acu-9 Malate synthase, glyoxysomal, Neurospora crassa

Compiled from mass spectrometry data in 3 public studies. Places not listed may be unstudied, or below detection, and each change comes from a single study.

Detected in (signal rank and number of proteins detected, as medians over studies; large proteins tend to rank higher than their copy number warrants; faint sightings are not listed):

conidia [no. 65 of 3600 (1 study)]
mycelium [no. 74 of 3600 (1 study)]
cultured cells [no. 290 of 3200 (2 studies, 270 to 310)]